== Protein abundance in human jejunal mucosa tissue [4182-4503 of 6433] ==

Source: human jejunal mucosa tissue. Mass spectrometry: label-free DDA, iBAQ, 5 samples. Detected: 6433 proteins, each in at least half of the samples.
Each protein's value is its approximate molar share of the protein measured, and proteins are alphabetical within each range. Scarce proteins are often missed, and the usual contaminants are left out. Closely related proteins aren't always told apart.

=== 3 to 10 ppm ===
AACS (Acetoacetyl-CoA synthetase); AAK1 (AP2-associated protein kinase 1); AAR2 (Protein AAR2 homolog); ABCC2 (ATP-binding cassette sub-family C member 2); Abhd17b (Alpha/beta hydrolase domain-containing protein 17B); ABR (Active breakpoint cluster region-related protein); ACAP2 (Arf-GAP with coiled-coil, ANK repeat and PH domain-containing protein 2); ACYP2 (Acylphosphatase-2); ADAP1 (Arf-GAP with dual PH domain-containing protein 1); AIFM2 (Ferroptosis suppressor protein 1); AKAP12 (A-kinase anchor protein 12); AKT1 (RAC-alpha serine/threonine-protein kinase); AKTIP (AKT-interacting protein); ALOX5 (Polyunsaturated fatty acid 5-lipoxygenase); AMACR (Alpha-methylacyl-CoA racemase); ANKMY2 (Ankyrin repeat and MYND domain-containing protein 2); ARAP1 (Arf-GAP with Rho-GAP domain, ANK repeat and PH domain-containing protein 1); ARG2 (Arginase-2, mitochondrial); ARHGEF5 (Rho guanine nucleotide exchange factor 5); Arl5a (ADP-ribosylation factor-like protein 5A); ARMH3 (Armadillo-like helical domain-containing protein 3); ASH2L (Set1/Ash2 histone methyltransferase complex subunit ASH2); ATE1 (Arginyl-tRNA--protein transferase 1); ATG4A (Cysteine protease ATG4A).
ATL1 (Atlastin-1); ATP2B4 (Plasma membrane calcium-transporting ATPase 4); B4GALT4 (Beta-1,4-galactosyltransferase 4); BAG2 (BAG family molecular chaperone regulator 2); BAG5 (BAG family molecular chaperone regulator 5); BARGIN (Bargin); BCL3 (B-cell lymphoma 3 protein); BIN2 (Bridging integrator 2); BIN3 (Bridging integrator 3); BOLA3 (BolA-like protein 3); BSDC1 (BSD domain-containing protein 1); C4B (Complement C4-B); CALB2 (Calretinin); CAMK1D (Calcium/calmodulin-dependent protein kinase type 1D); CANT1 (Soluble calcium-activated nucleotidase 1); CD163 (Scavenger receptor cysteine-rich type 1 protein M130); CD163L1 (Scavenger receptor cysteine-rich type 1 protein M160); CD46 (Membrane cofactor protein); CDK11B/CDK11A (Cyclin-dependent kinase 11B); CDKN2AIPNL (CDKN2AIP N-terminal-like protein); Celf2 (CUGBP Elav-like family member 2); CEPT1 (Choline/ethanolaminephosphotransferase 1); CHCHD6 (MICOS complex subunit MIC25); CHKA (Choline kinase alpha).
CLPB (Mitochondrial disaggregase); CNBP (CCHC-type zinc finger nucleic acid binding protein); CNOT6L (CCR4-NOT transcription complex subunit 6-like); COBL (Protein cordon-bleu); COL4A2 (Collagen alpha-2(IV) chain); CRACD (Capping protein-inhibiting regulator of actin dynamics); CRELD1 (Protein disulfide isomerase CRELD1); CRNKL1 (Crooked neck-like protein 1); CSPG4 (Chondroitin sulfate proteoglycan 4); CTCF (Transcriptional repressor CTCF); CTDNEP1 (CTD nuclear envelope phosphatase 1); CTDP1 (RNA polymerase II subunit A C-terminal domain phosphatase); Ctnna2 (Catenin alpha-2); CUL1 (Cullin-1); CUX1 (Protein CASP); D2HGDH (D-2-hydroxyglutarate dehydrogenase, mitochondrial); DAP (Death-associated protein 1); DDR1 (Epithelial discoidin domain-containing receptor 1); DENND2D (DENN domain-containing protein 2D); DGKQ (Diacylglycerol kinase theta); DHX38 (Pre-mRNA-splicing factor ATP-dependent RNA helicase PRP16); DNAAF5 (Dynein axonemal assembly factor 5); DNAJB12 (DnaJ homolog subfamily B member 12); DNMT1 (DNA (cytosine-5)-methyltransferase 1).
DOCK5 (Dedicator of cytokinesis protein 5); DPF2 (Zinc finger protein ubi-d4); EDC3 (Enhancer of mRNA-decapping protein 3); EDEM3 (ER degradation-enhancing alpha-mannosidase-like protein 3); EEFSEC (Selenocysteine-specific elongation factor); EEPD1 (Endonuclease/exonuclease/phosphatase family domain-containing protein 1); EFNB1 (Ephrin-B1); EFR3A (Protein EFR3 homolog A); EHBP1L1 (EH domain-binding protein 1-like protein 1); EI24 (Etoposide-induced protein 2.4 homolog); ELP1 (Elongator complex protein 1); EMC4 (ER membrane protein complex subunit 4); EML1 (Echinoderm microtubule-associated protein-like 1); ENGASE (Cytosolic endo-beta-N-acetylglucosaminidase); ENPP4 (Bis(5'-adenosyl)-triphosphatase ENPP4); ENPP6 (Glycerophosphocholine cholinephosphodiesterase ENPP6); EPB41 (Protein 4.1); EPS15L1 (Epidermal growth factor receptor substrate 15-like 1); ERGIC3 (Endoplasmic reticulum-Golgi intermediate compartment protein 3); ERI3 (ERI1 exoribonuclease 3); EXOC3L4 (Exocyst complex component 3-like protein 4); EXOSC8 (Exosome complex component RRP43); FAM210A (Protein FAM210A); FAM83F (Protein FAM83F).
FAM8A1 (Protein FAM8A1); FASTKD5 (FAST kinase domain-containing protein 5, mitochondrial); FCHO2 (F-BAR domain only protein 2); FEZ2 (Fasciculation and elongation protein zeta-2); FIBP (Acidic fibroblast growth factor intracellular-binding protein); FKBP8 (Peptidyl-prolyl cis-trans isomerase FKBP8); FRMD8 (FERM domain-containing protein 8); FTO (Alpha-ketoglutarate-dependent dioxygenase FTO); FYTTD1 (UAP56-interacting factor); GAB1 (GRB2-associated-binding protein 1); Gabarapl2 (Gamma-aminobutyric acid receptor-associated protein-like 2); GCNT1 (Beta-1,3-galactosyl-O-glycosyl-glycoprotein beta-1,6-N-acetylglucosaminyltransferase); GLT8D1 (Glycosyltransferase 8 domain-containing protein 1); GNB1L (Guanine nucleotide-binding protein subunit beta-like protein 1); GOLGA4 (Golgin subfamily A member 4); GOLGB1 (Golgin subfamily B member 1); GORASP1 (Golgi reassembly-stacking protein 1); GRAP2 (GRB2-related adapter protein 2); GRB7 (Growth factor receptor-bound protein 7); GTF2B (Transcription initiation factor IIB); GTPBP4 (GTP-binding protein 4); HARS2 (Histidine--tRNA ligase, mitochondrial); HBS1L (HBS1-like protein); HEATR3 (HEAT repeat-containing protein 3).
HK2 (Hexokinase-2); HNF1A (Hepatocyte nuclear factor 1-alpha); HOOK1 (Protein Hook homolog 1); HOPX (Homeodomain-only protein); HSPA12B (Heat shock 70 kDa protein 12B); HSPA13 (Heat shock 70 kDa protein 13); HSPA2 (Heat shock-related 70 kDa protein 2); IDUA (Alpha-L-iduronidase); IFRD2 (Interferon-related developmental regulator 2); IGHV3-64D (Immunoglobulin heavy variable 3-64D); IGKV4-1 (Immunoglobulin kappa variable 4-1); IMPDH1 (Inosine-5'-monophosphate dehydrogenase 1); INPP5K (Inositol polyphosphate 5-phosphatase K); IRAK1 (Interleukin-1 receptor-associated kinase 1); Isca1 (Iron-sulfur cluster assembly 1 homolog, mitochondrial); ISCU (Iron-sulfur cluster assembly enzyme ISCU); ITCH (E3 ubiquitin-protein ligase Itchy homolog); ITGB2 (Integrin beta-2); ITPR3 (Inositol 1,4,5-trisphosphate-gated calcium channel ITPR3); IWS1 (Protein IWS1 homolog); JMJD6 (Bifunctional arginine demethylase and lysyl-hydroxylase JMJD6); KIFBP (KIF-binding protein); KLF5 (Krueppel-like factor 5); KPNA2 (Importin subunit alpha-1).
LAMC2 (Laminin subunit gamma-2); LARP4B (La-related protein 4B); LCMT1 (Leucine carboxyl methyltransferase 1); LEMD3 (Inner nuclear membrane protein Man1); LMBRD1 (Lysosomal cobalamin transport escort protein LMBD1); LONP2 (Lon protease homolog 2, peroxisomal); LPIN3 (Phosphatidate phosphatase LPIN3); LRSAM1 (E3 ubiquitin-protein ligase LRSAM1); LSG1 (Large subunit GTPase 1 homolog); LZTFL1 (Leucine zipper transcription factor-like protein 1); MB21D2 (Nucleotidyltransferase MB21D2); MBD2 (Methyl-CpG-binding domain protein 2); MBNL2 (Muscleblind-like protein 2); MEAF6 (Chromatin modification-related protein MEAF6); MED20 (Mediator of RNA polymerase II transcription subunit 20); MED4 (Mediator of RNA polymerase II transcription subunit 4); METAP2 (Methionine aminopeptidase 2); MLKL (Mixed lineage kinase domain-like protein); MNAT1 (CDK-activating kinase assembly factor MAT1); MON2 (Protein MON2 homolog); MPO (Myeloperoxidase); MRC2 (C-type mannose receptor 2); MRPL35 (Large ribosomal subunit protein bL35m); MRPS24 (Small ribosomal subunit protein uS3m).
MRPS28 (Small ribosomal subunit protein bS1m); Msi2 (RNA-binding protein Musashi homolog 2); MT1X (Metallothionein-1X); NAT10 (RNA cytidine acetyltransferase); NBAS (NBAS subunit of NRZ tethering complex); NCK1 (SH2/SH3 adapter protein NCK1); NCKIPSD (NCK-interacting protein with SH3 domain); NCOR1 (Nuclear receptor corepressor 1); NELFE (Negative elongation factor E); NFATC2 (Nuclear factor of activated T-cells, cytoplasmic 2); Nfyb (Nuclear transcription factor Y subunit beta); NHERF2 (Na(+)/H(+) exchange regulatory cofactor NHE-RF2); NHLRC3 (NHL repeat-containing protein 3); NNMT (Nicotinamide N-methyltransferase); NOC4L (Nucleolar complex protein 4 homolog); NOL4L (Nucleolar protein 4-like); NOL6 (Nucleolar protein 6); NRDC (Nardilysin); NUDT12 (NAD-capped RNA hydrolase NUDT12); OGT (UDP-N-acetylglucosamine--peptide N-acetylglucosaminyltransferase 110 kDa subunit); OSBPL9 (Oxysterol-binding protein-related protein 9); OTULIN (Ubiquitin thioesterase otulin); OXNAD1 (Oxidoreductase NAD-binding domain-containing protein 1); PAK4 (Serine/threonine-protein kinase PAK 4).
PALD1 (Paladin); PALLD (Palladin); PARD6B (Partitioning defective 6 homolog beta); PARL (Presenilin-associated rhomboid-like protein, mitochondrial); PCYOX1L (Prenylcysteine oxidase 1-like); PDGFRB (Platelet-derived growth factor receptor beta); PDX1 (Pancreas/duodenum homeobox protein 1); PEX11A (Peroxisomal membrane protein 11A); PEX3 (Peroxisomal biogenesis factor 3); PHACTR4 (Phosphatase and actin regulator 4); PHKB (Phosphorylase b kinase regulatory subunit beta); PIH1D1 (PIH1 domain-containing protein 1); PIK3R4 (Phosphoinositide 3-kinase regulatory subunit 4); PIPOX (Peroxisomal sarcosine oxidase); PKP4 (Plakophilin-4); PLBD2 (Putative phospholipase B-like 2); PLCG1 (1-phosphatidylinositol 4,5-bisphosphate phosphodiesterase gamma-1); PLD1 (Phospholipase D1); PLEK (Pleckstrin); PLEK2 (Pleckstrin-2); PLEKHA1 (Pleckstrin homology domain-containing family A member 1); PLEKHF2 (Pleckstrin homology domain-containing family F member 2); PLSCR1 (Phospholipid scramblase 1); Pnkd (Probable thioesterase PNKD).
PNKP (Bifunctional polynucleotide phosphatase/kinase); PNO1 (RNA-binding protein PNO1); POLR1G (DNA-directed RNA polymerase I subunit RPA34); PPIL4 (Peptidyl-prolyl cis-trans isomerase-like 4); PPP4R3A (Serine/threonine-protein phosphatase 4 regulatory subunit 3A); PRKACB (cAMP-dependent protein kinase catalytic subunit beta); PRKCI (Protein kinase C iota type); PRKD2 (Serine/threonine-protein kinase D2); PRKG2 (cGMP-dependent protein kinase 2); PTK2 (Focal adhesion kinase 1); PTPRF (Receptor-type tyrosine-protein phosphatase F); PUS1 (Pseudouridylate synthase 1 homolog); PWP1 (Periodic tryptophan protein 1 homolog); RAB13 (Ras-related protein Rab-13); RAB20 (Ras-related protein Rab-20); RAF1 (RAF proto-oncogene serine/threonine-protein kinase); RAVER2 (Ribonucleoprotein PTB-binding 2); RBM15 (RNA-binding protein 15); RBMXL1 (RNA binding motif protein, X-linked-like-1); RCC1L (RCC1-like G exchanging factor-like protein); RCOR1 (REST corepressor 1); REXO2 (Oligoribonuclease, mitochondrial); RFC2 (Replication factor C subunit 2); RIGI (Antiviral innate immune response receptor RIG-I).
RINT1 (RAD50-interacting protein 1); RMDN2 (Regulator of microtubule dynamics protein 2); RNF31 (E3 ubiquitin-protein ligase RNF31); RPA3 (Replication protein A 14 kDa subunit); RPAP1 (RNA polymerase II-associated protein 1); RPRD1A (Regulation of nuclear pre-mRNA domain-containing protein 1A); RPS6KB2 (Ribosomal protein S6 kinase beta-2); RRP15 (RRP15-like protein); RRP9 (U3 small nucleolar RNA-interacting protein 2); SCYL2 (SCY1-like protein 2); SEMA3B (Semaphorin-3B); SGCE (Epsilon-sarcoglycan); SGK2 (Serine/threonine-protein kinase Sgk2); SH3KBP1 (SH3 domain-containing kinase-binding protein 1); SIN3A (Paired amphipathic helix protein Sin3a); SLC25A35 (Solute carrier family 25 member 35); SLC25A42 (Mitochondrial coenzyme A transporter SLC25A42); SLC30A9 (Proton-coupled zinc antiporter SLC30A9, mitochondrial); SLC66A3 (Solute carrier family 66 member 3); SLMAP (Sarcolemmal membrane-associated protein); Smarcb1 (SWI/SNF-related matrix-associated actin-dependent regulator of chromatin subfamily B member 1); SMG5 (Nonsense-mediated mRNA decay factor SMG5); SNX17 (Sorting nexin-17); SP1 (Transcription factor Sp1).
SPG21 (Maspardin); STARD7 (StAR-related lipid transfer protein 7, mitochondrial); STAT5B (Signal transducer and activator of transcription 5B); STK11IP (Serine/threonine-protein kinase 11-interacting protein); STRIP1 (Striatin-interacting protein 1); STUB1 (E3 ubiquitin-protein ligase CHIP); STXBP5 (Syntaxin-binding protein 5); SUPT6H (Transcription elongation factor SPT6); TACO1 (Translational activator of cytochrome c oxidase 1); TANGO2 (Transport and Golgi organization protein 2 homolog); TBC1D10B (TBC1 domain family member 10B); TBC1D5 (TBC1 domain family member 5); TBC1D8B (TBC1 domain family member 8B); TCF25 (Ribosome quality control complex subunit TCF25); TDRKH (Tudor and KH domain-containing protein); TERF2 (Telomeric repeat-binding factor 2); THNSL1 (Threonine synthase-like 1); THOP1 (Thimet oligopeptidase); TICAM1 (TIR domain-containing adapter molecule 1); TMEM181 (Transmembrane protein 181); TMEM214 (Transmembrane protein 214); TMEM223 (Transmembrane protein 223); TMEM87A (Transmembrane protein 87A); TNS3 (Tensin-3).
TRAPPC11 (Trafficking protein particle complex subunit 11); TRAPPC2/TRAPPC2B (Trafficking protein particle complex subunit 2); TRIM65 (E3 ubiquitin-protein ligase TRIM65); TRIP12 (E3 ubiquitin-protein ligase TRIP12); TRIP4 (Activating signal cointegrator 1); Trp53i11 (Tumor protein p53-inducible protein 11); Tspan3 (Tetraspanin-3); TSSC4 (U5 small nuclear ribonucleoprotein TSSC4); TTC39B (Tetratricopeptide repeat protein 39B); TUBGCP3 (Gamma-tubulin complex component 3); Txnl4a (Thioredoxin-like protein 4A); Ube2b (Ubiquitin-conjugating enzyme E2 B); UBE2O ((E3-independent) E2 ubiquitin-conjugating enzyme); UBLCP1 (Ubiquitin-like domain-containing CTD phosphatase 1); UBP1 (Upstream-binding protein 1); UBTF (Nucleolar transcription factor 1); UGT1A3 (UDP-glucuronosyltransferase 1A3); USE1 (Vesicle transport protein USE1); USP24 (Ubiquitin carboxyl-terminal hydrolase 24); USP4 (Ubiquitin carboxyl-terminal hydrolase 4); VPS11 (Vacuolar protein sorting-associated protein 11 homolog); VPS33A (Vacuolar protein sorting-associated protein 33A); VTI1A (Vesicle transport through interaction with t-SNAREs homolog 1A); Wdr26 (WD repeat-containing protein 26).
WDR44 (WD repeat-containing protein 44); WDR45B (WD repeat domain phosphoinositide-interacting protein 3); WDR46 (WD repeat-containing protein 46); Wdr82 (WD repeat-containing protein 82); WFS1 (Wolframin); XIAP (E3 ubiquitin-protein ligase XIAP); YY1 (Transcriptional repressor protein YY1); ZMIZ2 (Zinc finger MIZ domain-containing protein 2); ZPR1 (Zinc finger protein ZPR1); Zranb2 (Zinc finger Ran-binding domain-containing protein 2).